**PG 20:4_22:4**

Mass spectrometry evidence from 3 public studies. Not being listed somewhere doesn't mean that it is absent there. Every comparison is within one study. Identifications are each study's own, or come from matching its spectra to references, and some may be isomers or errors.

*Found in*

- liver (Mus musculus)  2 studies
- liver tumor (Mus musculus)  1 study

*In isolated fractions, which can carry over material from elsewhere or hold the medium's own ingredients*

- skeletal muscle, mitochondria (Mus musculus)  1 study